## PE P-18:1_15:0

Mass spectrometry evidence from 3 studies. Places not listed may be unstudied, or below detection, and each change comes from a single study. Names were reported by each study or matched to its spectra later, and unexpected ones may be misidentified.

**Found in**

* whole body (Haemonchus contortus) — 1 study
* superior frontal grey matter (Homo sapiens) — 1 study
* superior frontal white matter (Homo sapiens) — 1 study
* superior parietal grey matter (Homo sapiens) — 1 study
* superior parietal white matter (Homo sapiens) — 1 study
* bone marrow-derived macrophages (Mus musculus) — 1 study

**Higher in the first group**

* LPS plus IFNγ vs untreated [bone marrow-derived macrophages from mice]: 1.5-fold (n=4)